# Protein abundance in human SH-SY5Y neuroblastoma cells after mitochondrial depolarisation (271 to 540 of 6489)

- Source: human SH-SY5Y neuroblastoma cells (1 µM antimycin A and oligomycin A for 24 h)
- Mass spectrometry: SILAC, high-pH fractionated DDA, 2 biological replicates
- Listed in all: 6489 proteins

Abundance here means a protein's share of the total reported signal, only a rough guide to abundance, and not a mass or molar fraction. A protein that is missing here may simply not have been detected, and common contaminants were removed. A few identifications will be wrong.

- PCBP2 (Poly(rC)-binding protein 2); 0.07%
- GCN1 (Stalled ribosome sensor GCN1); 0.07%
- SRSF7 (Serine/arginine-rich splicing factor 7); 0.07%
- RPL28 (Large ribosomal subunit protein eL28); 0.07%
- COPA (Coatomer subunit alpha); 0.07%
- MCM7 (DNA replication licensing factor MCM7); 0.07%
- KIF5B (Kinesin-1 heavy chain); 0.07%
- PRKCSH (Glucosidase 2 subunit beta); 0.07%
- IARS1 (Isoleucine--tRNA ligase, cytoplasmic); 0.07%
- PSMD2 (26S proteasome non-ATPase regulatory subunit 2); 0.07%
- RPL14 (Large ribosomal subunit protein eL14); 0.069%
- XPO1 (Exportin-1); 0.069%
- HNRNPAB (Heterogeneous nuclear ribonucleoprotein A/B); 0.069%
- ATP2A2 (Sarcoplasmic/endoplasmic reticulum calcium ATPase 2); 0.069%
- IDH2 (Isocitrate dehydrogenase [NADP], mitochondrial); 0.069%
- RPS17 (Small ribosomal subunit protein eS17); 0.068%
- VARS1 (Valine--tRNA ligase); 0.068%
- RPL17 (Large ribosomal subunit protein uL22); 0.068%
- HSPE1 (10 kDa heat shock protein, mitochondrial); 0.067%
- SMC1A (Structural maintenance of chromosomes protein 1A); 0.067%
- PRPF19 (Pre-mRNA-processing factor 19); 0.067%
- CAD (Multifunctional protein CAD); 0.067%
- CHD4 (Chromodomain-helicase-DNA-binding protein 4); 0.066%
- RPS19 (Small ribosomal subunit protein eS19); 0.066%
- SMARCA5 (SWI/SNF-related matrix-associated actin-dependent regulator of chromatin subfamily A member 5); 0.066%
- IMMT (MICOS complex subunit MIC60); 0.066%
- U2AF2 (Splicing factor U2AF 65 kDa subunit); 0.066%
- PLEC (Plectin); 0.066%
- PGD (6-phosphogluconate dehydrogenase, decarboxylating); 0.066%
- RPL21 (Large ribosomal subunit protein eL21); 0.066%
- SLC25A13 (Electrogenic aspartate/glutamate antiporter SLC25A13, mitochondrial); 0.065%
- UBA2 (SUMO-activating enzyme subunit 2); 0.065%
- DDX3X (ATP-dependent RNA helicase DDX3X); 0.065%
- MYO1B (Unconventional myosin-Ib); 0.065%
- RPS15 (Small ribosomal subunit protein uS19); 0.064%
- HK1 (Hexokinase-1); 0.063%
- RPS14 (Small ribosomal subunit protein uS11); 0.063%
- RPL23 (Large ribosomal subunit protein uL14); 0.063%
- SET/SETSIP (Protein SET); 0.063%
- PRDX3 (Thioredoxin-dependent peroxide reductase, mitochondrial); 0.063%
- AHCY (Adenosylhomocysteinase); 0.063%
- HINT1 (Adenosine 5'-monophosphoramidase HINT1); 0.062%
- ACAT1 (Acetyl-CoA acetyltransferase, mitochondrial); 0.062%
- MCM3 (DNA replication licensing factor MCM3); 0.062%
- NAP1L1 (Nucleosome assembly protein 1-like 1); 0.062%
- YBX1 (Y-box-binding protein 1); 0.062%
- MCM4 (DNA replication licensing factor MCM4); 0.062%
- PSIP1 (PC4 and SFRS1-interacting protein); 0.062%
- RPL35 (Large ribosomal subunit protein uL29); 0.061%
- RHOA (Transforming protein RhoA); 0.061%
- NPEPPS (Puromycin-sensitive aminopeptidase); 0.061%
- HSPE1-MOB4 (10 kDa heat shock protein, mitochondrial); 0.061%
- BANF1 (Barrier-to-autointegration factor); 0.061%
- RPL13A (Large ribosomal subunit protein uL13); 0.061%
- MCM5 (DNA replication licensing factor MCM5); 0.06%
- MCM6 (DNA replication licensing factor MCM6); 0.06%
- ANXA6 (Annexin A6); 0.06%
- RPS20 (Small ribosomal subunit protein uS10); 0.06%
- RAB1A (Ras-related protein Rab-1A); 0.06%
- FH (Fumarate hydratase, mitochondrial); 0.059%
- SMC3 (Structural maintenance of chromosomes protein 3); 0.059%
- PSMD1 (26S proteasome non-ATPase regulatory subunit 1); 0.059%
- GARS1 (Glycine--tRNA ligase); 0.058%
- HNRNPF (Heterogeneous nuclear ribonucleoprotein F); 0.058%
- PFKP (ATP-dependent 6-phosphofructokinase, platelet type); 0.058%
- ADAR (Double-stranded RNA-specific adenosine deaminase); 0.058%
- VDAC2 (Non-selective voltage-gated ion channel VDAC2); 0.058%
- CS (Citrate synthase, mitochondrial); 0.058%
- AARS1 (Alanine--tRNA ligase, cytoplasmic); 0.058%
- LONP1 (Lon protease homolog, mitochondrial); 0.058%
- PPP1CA (Serine/threonine-protein phosphatase PP1-alpha catalytic subunit); 0.058%
- ACTN4 (Alpha-actinin-4); 0.058%
- SF3B2 (Splicing factor 3B subunit 2); 0.058%
- MTHFD1 (C-1-tetrahydrofolate synthase, cytoplasmic); 0.058%
- IMPDH2 (Inosine-5'-monophosphate dehydrogenase 2); 0.057%
- SHMT2 (Serine hydroxymethyltransferase, mitochondrial); 0.057%
- DDX17 (Probable ATP-dependent RNA helicase DDX17); 0.057%
- SNRPD2 (Small nuclear ribonucleoprotein Sm D2); 0.057%
- YWHAB (14-3-3 protein beta/alpha); 0.057%
- APEX1 (DNA repair nuclease/redox regulator APEX1); 0.057%
- RPS10; 0.057%
- H1-0 (Histone H1.0); 0.056%
- H3C1/H3-4 (Histone H3.1); 0.056%
- LMNB2 (Lamin-B2); 0.056%
- HDGF (Hepatoma-derived growth factor); 0.056%
- PTGES3 (Prostaglandin E synthase 3); 0.056%
- RPL11 (Large ribosomal subunit protein uL5); 0.055%
- NASP (Nuclear autoantigenic sperm protein); 0.055%
- TOP1 (DNA topoisomerase 1); 0.055%
- ACOT7 (Cytosolic acyl coenzyme A thioester hydrolase); 0.055%
- ACTR3 (Actin-related protein 3); 0.055%
- MCM2 (DNA replication licensing factor MCM2); 0.054%
- IPO9 (Importin-9); 0.054%
- RPL18A (Large ribosomal subunit protein eL20); 0.054%
- H3-3A (Histone H3.3); 0.054%
- ACTR2 (Actin-related protein 2); 0.053%
- CORO1C (Coronin-1C); 0.053%
- EIF4G1 (Eukaryotic translation initiation factor 4 gamma 1); 0.053%
- EIF3B (Eukaryotic translation initiation factor 3 subunit B); 0.053%
- LUC7L2 (Putative RNA-binding protein Luc7-like 2); 0.053%
- SRP9 (Signal recognition particle 9 kDa protein); 0.053%
- PHGDH (D-3-phosphoglycerate dehydrogenase); 0.052%
- RBBP4 (Histone-binding protein RBBP4); 0.052%
- RALY (RNA-binding protein Raly); 0.052%
- RPN2 (Dolichyl-diphosphooligosaccharide--protein glycosyltransferase subunit 2); 0.052%
- CCAR2 (Cell cycle and apoptosis regulator protein 2); 0.052%
- IQGAP1 (Ras GTPase-activating-like protein IQGAP1); 0.052%
- GNB2 (Guanine nucleotide-binding protein G(I)/G(S)/G(T) subunit beta-2); 0.052%
- RPLP2 (Large ribosomal subunit protein P2); 0.052%
- PPM1G (Protein phosphatase 1G); 0.051%
- PSMC5 (26S proteasome regulatory subunit 8); 0.051%
- SNRPD3 (Small nuclear ribonucleoprotein Sm D3); 0.051%
- ATP6V1A (V-type proton ATPase catalytic subunit A); 0.051%
- RPS23 (Small ribosomal subunit protein uS12); 0.051%
- PRDX5 (Peroxiredoxin-5, mitochondrial); 0.051%
- PFAS (Phosphoribosylformylglycinamidine synthase); 0.051%
- TRA2B (Transformer-2 protein homolog beta); 0.05%
- RPL24 (Large ribosomal subunit protein eL24); 0.05%
- TBCA (Tubulin-specific chaperone A); 0.05%
- NARS1 (Asparagine--tRNA ligase, cytoplasmic); 0.05%
- SRP14 (Signal recognition particle 14 kDa protein); 0.05%
- SSBP1 (Single-stranded DNA-binding protein, mitochondrial); 0.05%
- FLNB (Filamin-B); 0.05%
- DDX1 (ATP-dependent RNA helicase DDX1); 0.049%
- RPA1 (Replication protein A 70 kDa DNA-binding subunit); 0.049%
- MSH2 (DNA mismatch repair protein Msh2); 0.049%
- IPO7 (Importin-7); 0.049%
- YWHAH (14-3-3 protein eta); 0.049%
- FEN1 (Flap endonuclease 1); 0.049%
- PSMD3 (26S proteasome non-ATPase regulatory subunit 3); 0.049%
- FABP5 (Fatty acid-binding protein 5); 0.049%
- CKMT1A (Creatine kinase U-type, mitochondrial); 0.049%
- ACAA2 (3-ketoacyl-CoA thiolase, mitochondrial); 0.049%
- MSH6 (DNA mismatch repair protein Msh6); 0.049%
- HNRNPUL1 (Heterogeneous nuclear ribonucleoprotein U-like protein 1); 0.048%
- RSL1D1 (Ribosomal L1 domain-containing protein 1); 0.048%
- PSMA7 (Proteasome subunit alpha type-7); 0.048%
- KARS1 (Lysine--tRNA ligase); 0.048%
- NOP56 (Nucleolar protein 56); 0.048%
- SLC25A3 (Solute carrier family 25 member 3); 0.048%
- MANF (Mesencephalic astrocyte-derived neurotrophic factor); 0.047%
- SUMO2 (Small ubiquitin-related modifier 2); 0.047%
- HADHB (Trifunctional enzyme subunit beta, mitochondrial); 0.047%
- COPB1 (Coatomer subunit beta); 0.047%
- TMPO (Lamina-associated polypeptide 2, isoform alpha); 0.047%
- RPL35A (Large ribosomal subunit protein eL33); 0.047%
- MYBBP1A (Myb-binding protein 1A); 0.047%
- PPA1 (Inorganic pyrophosphatase); 0.047%
- RTCB (RNA-splicing ligase RtcB homolog); 0.047%
- RPS15A (Small ribosomal subunit protein uS8); 0.046%
- RPL32 (Large ribosomal subunit protein eL32); 0.046%
- MTPN (Myotrophin); 0.046%
- PSMD11 (26S proteasome non-ATPase regulatory subunit 11); 0.046%
- HSD17B4 (Peroxisomal multifunctional enzyme type 2); 0.046%
- PCNA (Proliferating cell nuclear antigen); 0.046%
- SF3A1 (Splicing factor 3A subunit 1); 0.046%
- HP1BP3 (Heterochromatin protein 1-binding protein 3); 0.046%
- SMARCA4 (SWI/SNF related BAF chromatin remodeling complex subunit ATPase 4); 0.046%
- EZR (Ezrin); 0.045%
- FBL (rRNA 2'-O-methyltransferase fibrillarin); 0.045%
- KHDRBS1 (KH domain-containing, RNA-binding, signal transduction-associated protein 1); 0.045%
- SLC25A5 (ADP/ATP translocase 2); 0.045%
- ANP32B (Acidic leucine-rich nuclear phosphoprotein 32 family member B); 0.045%
- TARDBP (TAR DNA-binding protein 43); 0.045%
- PFKM (ATP-dependent 6-phosphofructokinase, muscle type); 0.045%
- RPL22 (Large ribosomal subunit protein eL22); 0.045%
- PSMD12 (26S proteasome non-ATPase regulatory subunit 12); 0.044%
- SMARCC2 (SWI/SNF related BAF chromatin remodeling complex subunit C2); 0.044%
- TRAP1 (Heat shock protein 75 kDa, mitochondrial); 0.044%
- RANBP2 (E3 SUMO-protein ligase RanBP2); 0.044%
- IGF2BP3 (Insulin-like growth factor 2 mRNA-binding protein 3); 0.044%
- TUBB6 (Tubulin beta-6 chain); 0.044%
- B4DLN1 (Mitochondrial dicarboxylate carrier); 0.044%
- MAPRE1 (Microtubule-associated protein RP/EB family member 1); 0.044%
- BCAP31 (B-cell receptor-associated protein 31); 0.044%
- QARS1 (Glutamine--tRNA ligase); 0.043%
- CAPZB (F-actin-capping protein subunit beta); 0.043%
- PSMC2 (26S proteasome regulatory subunit 7); 0.043%
- NES (Nestin); 0.043%
- CLIC1 (Chloride intracellular channel protein 1); 0.043%
- DLD (Dihydrolipoyl dehydrogenase, mitochondrial); 0.043%
- SEPTIN6 (Septin-6); 0.043%
- PRMT1 (Protein arginine N-methyltransferase 1); 0.043%
- CBX3 (Chromobox protein homolog 3); 0.042%
- RPL19 (Large ribosomal subunit protein eL19); 0.042%
- RAB7A (Ras-related protein Rab-7a); 0.042%
- EIF3C/EIF3CL (Eukaryotic translation initiation factor 3 subunit C); 0.042%
- TALDO1 (Transaldolase); 0.042%
- ANP32E (Acidic leucine-rich nuclear phosphoprotein 32 family member E); 0.042%
- BAZ1B (Tyrosine-protein kinase BAZ1B); 0.042%
- CTSD (Cathepsin D); 0.042%
- PSMC6 (26S proteasome regulatory subunit 10B); 0.042%
- GMPS (GMP synthase [glutamine-hydrolyzing]); 0.042%
- NAP1L4 (Nucleosome assembly protein 1-like 4); 0.042%
- TPT1 (Translationally-controlled tumor protein); 0.042%
- PDS5B (Sister chromatid cohesion protein PDS5 homolog B); 0.042%
- HDAC2 (Histone deacetylase 2); 0.042%
- MARS1 (Methionine--tRNA ligase, cytoplasmic); 0.042%
- COPB2 (Coatomer subunit beta'); 0.041%
- USP5 (Ubiquitin carboxyl-terminal hydrolase 5); 0.041%
- RPS24 (Small ribosomal subunit protein eS24); 0.041%
- SNRPN/SNRPB (Small nuclear ribonucleoprotein-associated protein N); 0.041%
- FERMT2 (Fermitin family homolog 2); 0.041%
- UGGT1 (UDP-glucose:glycoprotein glucosyltransferase 1); 0.041%
- HUWE1 (E3 ubiquitin-protein ligase HUWE1); 0.041%
- CKAP4 (Cytoskeleton-associated protein 4); 0.041%
- ERH (Enhancer of rudimentary homolog); 0.041%
- RPS26/RPS26P11 (Small ribosomal subunit protein eS26); 0.041%
- ATP5PO (ATP synthase peripheral stalk subunit OSCP, mitochondrial); 0.041%
- TNPO1 (Transportin-1); 0.041%
- PYGB (Glycogen phosphorylase, brain form); 0.041%
- AP2B1 (AP-2 complex subunit beta); 0.04%
- YARS1 (Tyrosine--tRNA ligase, cytoplasmic); 0.04%
- ATP1A3 (Sodium/potassium-transporting ATPase subunit alpha-3); 0.04%
- ELAVL4 (ELAV-like protein 4); 0.04%
- PPP2CA (Serine/threonine-protein phosphatase 2A catalytic subunit alpha isoform); 0.04%
- SNRNP70 (U1 small nuclear ribonucleoprotein 70 kDa); 0.04%
- ARF5 (ADP-ribosylation factor 5); 0.04%
- PSMD13 (26S proteasome non-ATPase regulatory subunit 13); 0.04%
- NCAM1 (Neural cell adhesion molecule 1); 0.04%
- U2AF1 (Splicing factor U2AF 35 kDa subunit); 0.039%
- CDC42 (Cell division control protein 42 homolog); 0.039%
- RPL31 (Large ribosomal subunit protein eL31); 0.039%
- RPS25 (Small ribosomal subunit protein eS25); 0.039%
- PSMC4 (26S proteasome regulatory subunit 6B); 0.039%
- PDCD6IP (Programmed cell death 6-interacting protein); 0.039%
- SERPINH1 (Serpin H1); 0.039%
- DDX18 (ATP-dependent RNA helicase DDX18); 0.039%
- EML4 (Echinoderm microtubule-associated protein-like 4); 0.039%
- MYL6 (Myosin light polypeptide 6); 0.039%
- WDR1 (WD repeat-containing protein 1); 0.039%
- MAP4 (Microtubule-associated protein 4); 0.039%
- PSMC3 (26S proteasome regulatory subunit 6A); 0.039%
- EIF2S3/EIF2S3B (Eukaryotic translation initiation factor 2 subunit 3); 0.039%
- STXBP1 (Syntaxin-binding protein 1); 0.038%
- DBN1 (Drebrin); 0.038%
- PSMA6 (Proteasome subunit alpha type-6); 0.038%
- BLVRA (Biliverdin reductase A); 0.038%
- ANXA2 (Annexin A2); 0.038%
- NUP210 (Nuclear pore membrane glycoprotein 210); 0.038%
- TMSB10 (Thymosin beta-10); 0.038%
- C1QBP (Complement component 1 Q subcomponent-binding protein, mitochondrial); 0.038%
- CKAP5 (Cytoskeleton-associated protein 5); 0.038%
- ANXA5 (Annexin A5); 0.038%
- PAFAH1B2 (Platelet-activating factor acetylhydrolase IB subunit alpha2); 0.038%
- PSMC1 (26S proteasome regulatory subunit 4); 0.038%
- ELAVL1 (ELAV-like protein 1); 0.038%
- ATP5F1C (ATP synthase F(1) complex subunit gamma, mitochondrial); 0.038%
- RPL34 (Large ribosomal subunit protein eL34); 0.037%
- HCFC1 (Host cell factor 1); 0.037%
- PREP (Prolyl endopeptidase); 0.037%
- GLUD1/GLUD2 (Glutamate dehydrogenase 1, mitochondrial); 0.037%
- IARS2 (Isoleucine--tRNA ligase, mitochondrial); 0.037%
- STRAP (Serine-threonine kinase receptor-associated protein); 0.037%
- CBX5 (Chromobox protein homolog 5); 0.037%
- ATP6V1B2 (V-type proton ATPase subunit B, brain isoform); 0.037%
- TPP2 (Tripeptidyl-peptidase 2); 0.037%
- PSMA1 (Proteasome subunit alpha type-1); 0.037%
- RRP12 (RRP12-like protein); 0.037%
- ERO1A (ERO1-like protein alpha); 0.037%
- CPNE3 (Copine-3); 0.037%
- SUB1 (Activated RNA polymerase II transcriptional coactivator p15); 0.037%
- NNT (NAD(P) transhydrogenase, mitochondrial); 0.037%
- RPL27A (Large ribosomal subunit protein uL15); 0.036%
- DCTN1 (Dynactin subunit 1); 0.036%
- SAE1 (SUMO-activating enzyme subunit 1); 0.036%
- SRRT (Serrate RNA effector molecule homolog); 0.036%
- PGM1 (Phosphoglucomutase-1); 0.036%
- RBBP7 (Histone-binding protein RBBP7); 0.036%
- SF3A3 (Splicing factor 3A subunit 3); 0.036%